# ATXN3 (Ataxin-3) in Gallus gallus

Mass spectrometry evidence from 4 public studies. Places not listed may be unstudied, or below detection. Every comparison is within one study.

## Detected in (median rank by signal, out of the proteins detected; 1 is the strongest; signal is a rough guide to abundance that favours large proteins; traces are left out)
  DT40 cells | #2000 of 6100 (1 study)
  brain | #2900 of 6300 (1 study)
  midbrain | #2800 of 5800 (1 study)

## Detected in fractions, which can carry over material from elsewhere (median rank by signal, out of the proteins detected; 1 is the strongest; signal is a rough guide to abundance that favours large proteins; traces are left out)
  DT40 cells, chromatin | #1400 of 5700 (1 study)